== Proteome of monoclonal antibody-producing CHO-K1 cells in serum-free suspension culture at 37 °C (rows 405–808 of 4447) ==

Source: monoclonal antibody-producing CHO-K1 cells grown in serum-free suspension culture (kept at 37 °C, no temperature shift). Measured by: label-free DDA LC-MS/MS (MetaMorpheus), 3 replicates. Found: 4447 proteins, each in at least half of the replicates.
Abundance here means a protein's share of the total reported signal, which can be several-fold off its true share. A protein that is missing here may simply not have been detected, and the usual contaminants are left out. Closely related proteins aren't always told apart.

I79_006118 (Alpha-1,4 glucan phosphorylase): 550 ppm; I79_004727 (Cysteine-rich protein 2): 550 ppm; Psmd4 (26S proteasome non-ATPase regulatory subunit 4): 550 ppm; I79_010043 (leucine--tRNA ligase): 540 ppm; ilk (Integrin-linked protein kinase): 540 ppm; Lama5 (Laminin subunit alpha-5): 540 ppm; I79_013613 (SWI/SNF-related matrix-associated actin-dependent regulator of chromatin subfamily A member 5): 540 ppm; EIF3L (Eukaryotic translation initiation factor 3 subunit L): 540 ppm; I79_011094 (Mitochondrial proton/calcium exchanger protein): 540 ppm; I79_017595 (Splicing factor 3B subunit 2): 540 ppm; Rpl35 (Large ribosomal subunit protein uL29): 530 ppm.
Slc9a3r1 (Na(+)/H(+) exchange regulatory cofactor NHE-RF): 530 ppm; I79_007793 (26S protease regulatory subunit 4): 530 ppm; I79_006080 (Vacuolar proton pump subunit B): 530 ppm; Psmb7 (Proteasome subunit beta): 530 ppm; Cacybp (Calcyclin-binding protein): 530 ppm; ICAM1 (Intercellular adhesion molecule 1): 530 ppm; Farsb (Phenylalanine--tRNA ligase beta subunit): 530 ppm; Khdrbs1 (KH RNA binding domain containing, signal transduction associated 1): 530 ppm; I79_023004 (Arsenite-resistance protein 2): 530 ppm; Rdx (Radixin): 530 ppm; I79_010495 (Basement membrane-specific heparan sulfate proteoglycan core protein): 530 ppm.
I79_008337 (Peroxiredoxin-2): 520 ppm; Ctnnd1 (Catenin delta-1): 520 ppm; LOC100752761 (Histone-binding protein RBBP7): 520 ppm; Aldh16a1 (Aldehyde dehydrogenase family 16 member A1): 520 ppm; Snrnp70 (U1 small nuclear ribonucleoprotein 70 kDa): 520 ppm; APE (DNA-(apurinic or apyrimidinic site) endonuclease): 520 ppm; I79_003416 (RRP12-like protein): 520 ppm; Eif3i (Eukaryotic translation initiation factor 3 subunit I): 520 ppm; Clpp (ATP-dependent Clp protease proteolytic subunit): 520 ppm; Rpl23 (Large ribosomal subunit protein uL14): 520 ppm; Ctsb (Cathepsin B): 520 ppm.
Psma4 (Proteasome subunit alpha type): 520 ppm; I79_022367 (Nucleobindin-2): 520 ppm; I79_015425 (FACT complex subunit): 510 ppm; I79_010758 (Ras and Rab interactor-like protein): 510 ppm; Opa1 (Dynamin-like 120 kDa protein, mitochondrial): 510 ppm; I79_022536 (Signal recognition particle subunit SRP72): 510 ppm; Taldo1 (Transaldolase): 510 ppm; I79_006290 (Sialic acid synthase): 510 ppm; LOC100750822 (Cytochrome b-c1 complex subunit 2, mitochondrial): 510 ppm; Lss (Terpene cyclase/mutase family member): 510 ppm; I79_012548 (Kinesin-like protein KIF15): 510 ppm.
Rab7a (Ras-related protein Rab-7a): 510 ppm; I79_015744 (Annexin): 510 ppm; Vwa8 (von Willebrand factor A domain containing 8): 510 ppm; I79_021963 (Aldose reductase-related protein 2): 510 ppm; I79_011353 (Enhancer of mRNA-decapping protein 4): 510 ppm; Tfrc (Transferrin receptor protein 1): 510 ppm; Psmd7 (26S proteasome non-ATPase regulatory subunit 7): 500 ppm; I79_025997 (Vesicle-fusing ATPase): 500 ppm; I79_001511 (Protein KIAA1967-like): 500 ppm; I79_006890 (Adenylate kinase 2, mitochondrial): 500 ppm; Txlna (Alpha-taxilin): 500 ppm.
Actr3 (Actin-related protein 3): 500 ppm; Mgst1 (Microsomal glutathione S-transferase 1): 500 ppm; I79_009344 (ATP-dependent RNA helicase DDX1): 500 ppm; I79_021290 (Septin): 500 ppm; I79_023127 (Prothymosin alpha): 500 ppm; I79_008168 (Endophilin-A2): 500 ppm; Get3 (ATPase Asna1): 500 ppm; S100a11 (Protein S100): 490 ppm; I79_022299 (14-3-3 protein theta): 490 ppm; I79_024382 (phosphoserine transaminase): 490 ppm; Sord (Sorbitol dehydrogenase): 490 ppm.
I79_020214 (Proteasome subunit alpha type): 490 ppm; Snx1 (Sorting nexin-1): 490 ppm; Nat10 (RNA cytidine acetyltransferase): 490 ppm; I79_023237 (Leucine-rich repeat-containing protein 47): 490 ppm; I79_021040 (Glucose-6-phosphate 1-dehydrogenase): 490 ppm; Supt6h (Transcription elongation factor spt6): 490 ppm; I79_016646 (RuvB-like helicase): 490 ppm; Elp3 (Elongator complex protein 3): 490 ppm; I79_020720 (SMC hinge domain-containing protein): 480 ppm; Eloa (Large ribosomal subunit protein uL5): 480 ppm; I79_019313 (DNA polymerase): 480 ppm.
I79_002619 (Dolichyl-diphosphooligosaccharide--protein glycosyltransferase subunit 2): 480 ppm; Eif5a2 (Eukaryotic translation initiation factor 5A): 480 ppm; I79_019291 (AP-2 complex subunit alpha): 480 ppm; I79_013464 (182 kDa tankyrase-1-binding protein): 480 ppm; Dpp3 (Dipeptidyl peptidase 3): 480 ppm; I79_020190 (General vesicular transport factor p115): 480 ppm; Ncapd2 (Condensin complex subunit 1): 480 ppm; Rab14 (Ras-related protein Rab-14): 480 ppm; I79_004334 (Voltage-dependent anion-selective channel protein 1): 480 ppm; Atp6v1a (H(+)-transporting two-sector ATPase): 470 ppm; I79_009191 (Basigin): 470 ppm.
Fkbp9 (peptidylprolyl isomerase): 470 ppm; Idh2 (Isocitrate dehydrogenase): 470 ppm; I79_003032 (Caprin-1): 470 ppm; I79_025821 (Pre-mRNA-processing-splicing factor 8): 470 ppm; I79_000350 (Succinyl-CoA ligase): 470 ppm; I79_013806 (Large ribosomal subunit protein eL24): 470 ppm; I79_009233 (40S ribosomal protein S15): 470 ppm; Ilf3 (Interleukin enhancer-binding factor 3): 470 ppm; I79_012389 (26S proteasome regulatory subunit 6B): 460 ppm; I79_012714 (Hydroxysteroid dehydrogenase-like protein 2): 460 ppm; I79_020038 (E3 ubiquitin-protein ligase UBR4): 460 ppm.
Sf3a3 (Splicing factor 3A subunit 3): 460 ppm; I79_009791 (Cation-independent mannose-6-phosphate receptor): 460 ppm; I79_023949 (Protein RCC2): 460 ppm; Utp20 (Small subunit processome component 20-like): 460 ppm; I79_015153 (Adenylosuccinate lyase): 460 ppm; Cnpy2 (Canopy FGF signaling regulator 2): 460 ppm; Lman2 (Lectin, mannose binding 2): 460 ppm; Eps8 (Epidermal growth factor receptor kinase substrate 8): 450 ppm; G3bp2 (G3BP stress granule assembly factor 2): 450 ppm; I79_009930 (Collagen alpha-1(XII) chain): 450 ppm; Ddx6 (RNA helicase): 450 ppm.
I79_013398 (Protein arginine N-methyltransferase 5): 450 ppm; I79_012485 (Phosphoglycerate kinase): 450 ppm; EIF3D (Eukaryotic translation initiation factor 3 subunit D): 450 ppm; I79_001963 (Arginine--tRNA ligase, cytoplasmic): 450 ppm; I79_022666 (Antigen KI-67): 450 ppm; I79_013226 (40S ribosomal protein SA): 450 ppm; Pdha1 (Pyruvate dehydrogenase E1 component subunit alpha): 450 ppm; Hnrnpr (Heterogeneous nuclear ribonucleoprotein R): 450 ppm; I79_014347 (Signal recognition particle subunit SRP68): 450 ppm; I79_002401 (THO complex subunit 4): 440 ppm; I79_010933 (Polynucleotide phosphorylase 1): 440 ppm.
I79_013714 (E2 ubiquitin-conjugating enzyme): 440 ppm; I79_012433 (Proteasome subunit beta type-1): 440 ppm; I79_009303 (60S ribosomal protein L4): 440 ppm; LOC100753254 (Glutathione S-transferase): 440 ppm; I79_016110 (Large ribosomal subunit protein eL28): 440 ppm; I79_013121 (Thioredoxin reductase 1, cytoplasmic): 440 ppm; I79_016345 (succinate--CoA ligase (ADP-forming)): 440 ppm; Psmd9 (26S proteasome non-ATPase regulatory subunit 9): 440 ppm; I79_013472 (Nascent polypeptide-associated complex subunit alpha, muscle-specific form): 440 ppm; Esd (S-formylglutathione hydrolase): 440 ppm; I79_004230 (GMP synthase (glutamine-hydrolyzing)): 430 ppm.
Gaa (Lysosomal alpha-glucosidase): 430 ppm; Ruvbl1 (RuvB-like helicase): 430 ppm; I79_021377 (Ataxin-10): 430 ppm; I79_003128 (Filamin-C): 430 ppm; I79_006528 (Translationally-controlled tumor protein): 430 ppm; I79_005704 (Proteasome subunit beta): 430 ppm; I79_017678 (Lamina-associated polypeptide 2, isoforms alpha/zeta): 430 ppm; I79_015621 (eIF5-mimic protein 1): 430 ppm; Rbm39 (RNA-binding protein 39): 430 ppm; I79_016312 (Protein phosphatase 1 regulatory subunit): 430 ppm; Rpl31 (Large ribosomal subunit protein eL31): 430 ppm.
Gtpbp4 (Nucleolar GTP-binding protein 1): 430 ppm; I79_014957 (Matrin-3): 430 ppm; Pgm2 (Phosphoglucomutase-2): 430 ppm; I79_018369 (Major vault protein): 430 ppm; I79_009418 (Dihydrolipoamide acetyltransferase component of pyruvate dehydrogenase complex): 430 ppm; H671_1g3330 (Tubulin beta chain): 430 ppm; Hp1bp3 (Heterochromatin protein 1-binding protein 3): 430 ppm; Psma2 (Proteasome subunit alpha type): 420 ppm; Farsa (Phenylalanine--tRNA ligase alpha subunit): 420 ppm; Tmem43 (Transmembrane protein 43): 420 ppm; I79_006630 (Guanine nucleotide-binding protein G(i) subunit alpha-2): 420 ppm.
I79_010118 (Eukaryotic translation initiation factor 5B): 420 ppm; I79_015398 (Phosphoinositide phospholipase C): 420 ppm; Psmd14 (26S proteasome non-ATPase regulatory subunit 14): 420 ppm; Anxa11 (Annexin): 420 ppm; I79_016939 (Non-muscle caldesmon): 420 ppm; I79_005710 (LIM and SH3 domain protein 1): 420 ppm; Sec61b (Protein transport protein Sec61 subunit beta): 420 ppm; I79_000054 (Calpain-2 catalytic subunit): 420 ppm; Rpl27a (Large ribosomal subunit protein uL15): 420 ppm; I79_002584 (Protein phosphatase 1G): 410 ppm; I79_017258 ([Protein ADP-ribosylarginine] hydrolase): 410 ppm.
Acad9 (Acyl-CoA dehydrogenase family member 9): 410 ppm; Ap2m1 (AP-2 complex subunit mu): 410 ppm; Cdc42 (Cell division control protein 42 homolog): 410 ppm; Nup107 (Nuclear pore complex protein): 410 ppm; I79_007540 (NMDA receptor-regulated protein 1): 410 ppm; I79_007444 (Golgin subfamily B member 1): 410 ppm; Ivd (Isovaleryl-CoA dehydrogenase, mitochondrial): 410 ppm; LOC103161510 (60S ribosomal protein L18a): 410 ppm; I79_016670 (60S ribosomal protein L13a): 410 ppm; I79_017600 (U4/U6.U5 tri-snRNP-associated protein 1): 410 ppm; I79_005087 (Regulator of nonsense transcripts 1): 410 ppm.
I79_013537 (ELAV-like protein): 410 ppm; I79_016467 (Large proline-rich protein BAG6): 410 ppm; I79_017700 (Transcription intermediary factor 1-beta): 410 ppm; I79_000586 (ubiquitinyl hydrolase 1): 410 ppm; I79_013434 (Endoplasmic reticulum resident protein ERp44): 410 ppm; Rap1b (small monomeric GTPase): 410 ppm; I79_015272 (Superoxide dismutase): 410 ppm; I79_026115 (Vesicle-fusing ATPase): 410 ppm; Umps (Uridine 5'-monophosphate synthase): 410 ppm; I79_021541 (Small ribosomal subunit protein eS17): 410 ppm; Lima1 (LIM domain and actin binding 1): 410 ppm.
I79_010044 (Leucyl-tRNA synthetase, cytoplasmic): 400 ppm; I79_004556 (Acidic leucine-rich nuclear phosphoprotein 32 family member): 400 ppm; Rcc1 (Regulator of chromosome condensation): 400 ppm; I79_003938 (Lamin-L(I)): 400 ppm; Rab1b (small monomeric GTPase): 400 ppm; Arhgap1 (Rho GTPase-activating protein 1): 400 ppm; Mars1 (Methionine--tRNA ligase, cytoplasmic): 400 ppm; I79_003714 (40S ribosomal protein S6): 400 ppm; Ahsa1 (Activator of 90 kDa heat shock protein ATPase homolog 1 isoform X1): 400 ppm; I79_006999 (Acetyl-CoA carboxylase 1): 400 ppm; Smc1a (Structural maintenance of chromosomes protein): 400 ppm.
LOC100774845 (Histone H2B): 400 ppm; I79_001267 (Calcium-binding mitochondrial carrier protein Aralar1): 400 ppm; I79_003169 (Reticulocalbin-1): 400 ppm; I79_002045 (GrpE protein homolog): 390 ppm; Fkbp8 (peptidylprolyl isomerase): 390 ppm; I79_016957 (Actin-binding protein anillin): 390 ppm; Clu (Clusterin): 390 ppm; I79_003875 (60S ribosomal protein L27): 390 ppm; I79_014878 (ribose-phosphate diphosphokinase): 390 ppm; I79_022093 (Spermidine synthase): 390 ppm; Xpo5 (Exportin-5): 390 ppm.
I79_007550 (Eukaryotic translation initiation factor 3 subunit E): 390 ppm; Coro1c (Coronin): 390 ppm; I79_014183 (Adapter molecule crk): 390 ppm; Dnajc8 (DnaJ heat shock protein family (Hsp40) member C8): 390 ppm; I79_001831 (Far upstream element-binding protein 1): 390 ppm; Tyms (Thymidylate synthase): 390 ppm; Acadvl (Very long-chain specific acyl-CoA dehydrogenase, mitochondrial): 390 ppm; Srsf1 (Serine/arginine-rich splicing factor 1): 390 ppm; I79_022054 (Far upstream element-binding protein 3): 390 ppm; I79_025566 (Microtubule-associated protein 6): 390 ppm; Eif2a (Eukaryotic translation initiation factor 2A): 390 ppm.
I79_017867 (Prolyl endopeptidase): 380 ppm; I79_013152 (Flotillin): 380 ppm; I79_001391 (Peptidyl-cysteine S-nitrosylase GAPDH): 380 ppm; Tbl2 (Transducin beta-like protein 2): 380 ppm; Bag3 (BAG family molecular chaperone regulator 3): 380 ppm; I79_019424 (RNA-binding protein FUS): 380 ppm; H671_2g5856 (PC4 and SFRS1-interacting protein): 380 ppm; Pak2 (non-specific serine/threonine protein kinase): 380 ppm; Pc (Pyruvate carboxylase): 380 ppm; I79_010920 (Spectrin beta chain, brain 1): 380 ppm; Pmm2 (Phosphomannomutase): 380 ppm.
LOC100770670 (Cytochrome c oxidase subunit 4): 380 ppm; I79_016148 (Eukaryotic translation initiation factor 4 gamma 2): 380 ppm; I79_005133 (procollagen galactosyltransferase): 380 ppm; LOC100752901 (40S ribosomal protein S27): 380 ppm; I79_014182 (Myosin-Ic): 380 ppm; I79_010658 (Prolyl 4-hydroxylase subunit alpha-1): 380 ppm; I79_018871 (TAR DNA-binding protein 43): 380 ppm; I79_003195 (Phosphoglucomutase-1): 380 ppm; Arhgef2 (Rho guanine nucleotide exchange factor 2): 370 ppm; I79_016910 (Platelet-activating factor acetylhydrolase IB subunit alpha1): 370 ppm; Oxct1 (Succinyl-CoA:3-ketoacid-coenzyme A transferase): 370 ppm.
I79_024743 (26S proteasome non-ATPase regulatory subunit 1): 370 ppm; Cdk1 (Cell division control protein 2-like): 370 ppm; I79_023763 (Cysteine--tRNA ligase, cytoplasmic): 370 ppm; I79_021203 (protein disulfide-isomerase): 370 ppm; I79_006282 (Nuclear cap-binding protein subunit 1): 370 ppm; I79_014984 (Squamous cell carcinoma antigen recognized by T-cells 3): 370 ppm; I79_018864 (Mitotic checkpoint protein BUB3): 370 ppm; I79_011108 (14-3-3 protein eta): 370 ppm; I79_012731 (BAT2 domain-containing protein 1): 360 ppm; Ap2a2 (AP-2 complex subunit alpha): 360 ppm; I79_002888 (26S protease regulatory subunit 6A): 360 ppm.
Cpt2 (Carnitine O-palmitoyltransferase 2, mitochondrial): 360 ppm; I79_023113 (Apoptosis inhibitor 5): 360 ppm; Dhodh (Dihydroorotate dehydrogenase (quinone), mitochondrial): 360 ppm; Dbnl (Drebrin like): 360 ppm; I79_004717 (Protein AHNAK2): 360 ppm; LDLR (Low-density lipoprotein receptor): 360 ppm; MAP2K1 (Dual specificity mitogen-activated protein kinase kinase 1): 360 ppm; Actl6a (Actin like 6A): 360 ppm; I79_024894 (26S proteasome non-ATPase regulatory subunit 13): 360 ppm; I79_024849 (26S proteasome non-ATPase regulatory subunit 5): 360 ppm; I79_011702 (DnaJ-like subfamily C member 7): 360 ppm.
H671_2g6290 (Aflatoxin B1 aldehyde reductase member 2): 350 ppm; I79_020332 (60S ribosomal protein L7a): 350 ppm; I79_017917 (Nuclear pore complex protein Nup98-Nup96): 350 ppm; Arpc1b (Actin-related protein 2/3 complex subunit): 350 ppm; I79_002425 (COP9 signalosome complex subunit 1): 350 ppm; I79_014218 (Septin-7): 350 ppm; I79_022275 (procollagen-proline 3-dioxygenase): 350 ppm; Rsl1d1 (Ribosomal L1 domain containing 1): 350 ppm; I79_019395 (Proteasome subunit alpha type-5): 350 ppm; I79_001065 (26S proteasome non-ATPase regulatory subunit 11): 350 ppm; I79_001320 (Nuclear pore complex protein Nup153): 350 ppm.
Psma1 (Proteasome subunit alpha type): 350 ppm; I79_020004 (Long-chain-fatty-acid--CoA ligase): 350 ppm; I79_012213 (Polyadenylate-binding protein 4): 350 ppm; Cnbp (CCHC-type zinc finger nucleic acid binding protein): 350 ppm; I79_022432 (Serine/arginine repetitive matrix protein 2): 350 ppm; I79_012757 (4-trimethylaminobutyraldehyde dehydrogenase): 350 ppm; Ipo7 (Importin-7): 350 ppm; I79_021114 (Pre-mRNA-processing factor 6): 350 ppm; Skp1 (S-phase kinase-associated protein 1): 350 ppm; H671_3g10061 (Putative myosin light chain kinase 3): 340 ppm; I79_009211 (Calponin): 340 ppm.
LOC100773835 (Myosin regulatory light chain 12B): 340 ppm; Eif6 (Eukaryotic translation initiation factor 6): 340 ppm; I79_020820 (Twinfilin-1): 340 ppm; I79_024610 (Protein transport protein Sec31A): 340 ppm; Ptpn23 (Tyrosine-protein phosphatase non-receptor type 23): 340 ppm; I79_010569 (Transportin-1): 340 ppm; I79_015032 (Stathmin): 340 ppm; Cbx5 (Chromobox protein homolog 5): 340 ppm; I79_021945 (Pre-mRNA-processing factor 19): 340 ppm; I79_023494 (Heterogeneous nuclear ribonucleoprotein U-like protein 2): 340 ppm; I79_009403 (Adrenal ferredoxin): 340 ppm.
I79_000753 (Sodium/potassium-transporting ATPase subunit beta): 340 ppm; Ddx10 (ATP-dependent RNA helicase): 340 ppm; Trip12 (E3 ubiquitin-protein ligase): 340 ppm; I79_026038 (26S proteasome non-ATPase regulatory subunit 3): 340 ppm; I79_019890 (Sorting nexin-6): 340 ppm; I79_016397 (Polycystic kidney disease 2-like 1 protein): 340 ppm; H671_5g15090 (E3 ubiquitin-protein ligase): 340 ppm; I79_011363 (High mobility group protein B2): 340 ppm; I79_019036 (Integrin alpha-5): 340 ppm; Kpna2 (Importin subunit alpha): 340 ppm; DHFR (Dihydrofolate reductase): 340 ppm.
I79_013326 (Protein canopy-like 3): 340 ppm; I79_023615 (Procollagen-lysine,2-oxoglutarate 5-dioxygenase 1): 330 ppm; I79_008542 (Importin-4): 330 ppm; I79_023568 (ATP synthase subunit b): 330 ppm; Ncaph (Condensin complex subunit 2): 330 ppm; Psmb2 (Proteasome subunit beta): 330 ppm; Acot9 (Acyl-CoA thioesterase 9): 330 ppm; Ndufv1 (NADH dehydrogenase [ubiquinone] flavoprotein 1, mitochondrial): 330 ppm; I79_007624 (non-specific serine/threonine protein kinase): 330 ppm; Tubb4a (Tubulin beta chain): 330 ppm; I79_003120 (RNA-binding protein 28): 330 ppm.
LOC100768321 (Cytochrome c oxidase subunit 5B, mitochondrial): 330 ppm; I79_018572 (Ran GTPase-activating protein 1): 330 ppm; Prkar1a (cAMP-dependent protein kinase type I-alpha regulatory subunit): 330 ppm; AIMP2 (Aminoacyl tRNA synthase complex-interacting multifunctional protein 2): 330 ppm; Apmap (Adipocyte plasma membrane-associated protein): 330 ppm; LOC100750644 (Glutathione S-transferase): 330 ppm; I79_003894 (Drebrin): 330 ppm; I79_012242 (Ubiquitin carboxyl-terminal hydrolase): 330 ppm; Stx12 (Syntaxin-12): 320 ppm; Cul5 (Cullin-5): 320 ppm; Sh3bgrl3 (SH3 domain-binding glutamic acid-rich-like protein): 320 ppm.
Dnajc10 (DnaJ homolog subfamily C member 10): 320 ppm; I79_005894 (DNA (cytosine-5)-methyltransferase): 320 ppm; I79_007312 (Nuclear pore complex protein Nup205): 320 ppm; LOC100757858 (Glutathione S-transferase): 320 ppm; I79_009935 (Elongation factor 1-alpha 1): 320 ppm; Alad (Delta-aminolevulinic acid dehydratase): 320 ppm; I79_025249 (Small ribosomal subunit protein eS6): 320 ppm; I79_008391 (ATP-dependent RNA helicase DDX39): 320 ppm; I79_018995 (Plasminogen activator inhibitor 1 RNA-binding protein): 320 ppm; Ssrp1 (FACT complex subunit SSRP1): 320 ppm; I79_014638 (SUMO-activating enzyme subunit 2): 310 ppm.
I79_013744 (60S ribosomal protein L27): 310 ppm; I79_014328 (galactokinase): 310 ppm; Ndufv3 (NADH dehydrogenase [ubiquinone] flavoprotein 3, mitochondrial): 310 ppm; Raly (RALY heterogeneous nuclear ribonucleoprotein): 310 ppm; Dnajc11 (DnaJ homolog subfamily C member 11 isoform X2): 310 ppm; Cops4 (COP9 signalosome complex subunit 4): 310 ppm; Rps28 (Small ribosomal subunit protein eS28): 310 ppm; Flot2 (Flotillin): 310 ppm; Ccdc58 (Protein MIX23): 310 ppm; I79_004399 (Neural cell adhesion molecule 1): 310 ppm; Sun2 (Protein unc-84-like B): 310 ppm.
Grn (Granulins): 310 ppm; I79_021990 (Elongation factor 1-gamma): 310 ppm; I79_023361 (Sulfurtransferase): 310 ppm; I79_019512 (Eukaryotic translation initiation factor 3 subunit C): 310 ppm; I79_019794 (Suppressor of G2 allele of SKP1-like): 310 ppm; Tes (Testin): 310 ppm; I79_005333 (Glutathione S-transferase LANCL1): 300 ppm; I79_002719 (Period circadian protein-like 1): 300 ppm; I79_023514 (Oxysterol-binding protein): 300 ppm; I79_006863 (Prostaglandin F2 receptor negative regulator): 300 ppm; Tmx1 (Thioredoxin-related transmembrane protein 1): 300 ppm.
H671_1g2647 (6-phosphogluconolactonase): 300 ppm; I79_021774 (Nuclear pore complex protein Nup214): 300 ppm; I79_004974 (Retrovirus-related Gag polyprotein): 300 ppm; Zmpste24 (CAAX prenyl protease): 300 ppm; Myo18a (Myosin-XVIIIa): 300 ppm; I79_003606 (alpha-mannosidase): 300 ppm; I79_005983 (Centrosomal protein of 170 kDa): 300 ppm; I79_013539 (Mitochondrial import inner membrane translocase subunit TIM44): 300 ppm; Csnk2b (Casein kinase II subunit beta): 300 ppm; I79_009813 (Propionyl-CoA carboxylase alpha chain, mitochondrial): 300 ppm; I79_000124 (Tropomodulin-3): 300 ppm.
I79_004244 (protein-tyrosine-phosphatase): 290 ppm; Nup35 (Nucleoporin NUP53): 290 ppm; I79_002368 (Brain-specific angiogenesis inhibitor 1-associated protein 2): 290 ppm; I79_019518 (Calcium-transporting ATPase): 290 ppm; Wdr61 (Superkiller complex protein 8): 290 ppm; LOC100766941 (RNA helicase): 290 ppm; I79_002875 (Cytoskeleton-associated protein 5): 290 ppm; I79_019552 (Zinc finger protein ZPR1): 290 ppm; I79_006744 (Lactase-like protein): 290 ppm; I79_007259 (Huntingtin-interacting protein 1): 290 ppm; I79_019082 (Splicing factor 1): 290 ppm.
Ddx42 (RNA helicase): 290 ppm; Idh3b (Isocitrate dehydrogenase): 290 ppm; I79_010783 (Transcription elongation factor SPT5): 290 ppm; Mtr (Methionine synthase): 290 ppm; Uchl5 (Ubiquitin carboxyl-terminal hydrolase): 290 ppm; Ube2k (E2 ubiquitin-conjugating enzyme): 290 ppm; Uap1 (UDP-N-acetylglucosamine pyrophosphorylase 1): 290 ppm; I79_009507 (E2 ubiquitin-conjugating enzyme): 280 ppm; I79_007522 (cysteine desulfurase): 280 ppm; I79_017328 (Purine nucleoside phosphorylase): 280 ppm; Nutf2 (Nuclear transport factor 2): 280 ppm.
I79_023374 (Adenosylhomocysteinase): 280 ppm; I79_006176 (Calpastatin): 280 ppm; I79_003112 (ADP-ribosylation factor): 280 ppm; I79_014816 (Poly(RC)-binding protein 2): 280 ppm; Ap3b1 (AP-3 complex subunit beta): 280 ppm; Cul1 (Cullin-1): 280 ppm; I79_017418 (Developmentally-regulated GTP-binding protein 1): 280 ppm; I79_024822 (Pachytene checkpoint protein 2 homolog): 280 ppm.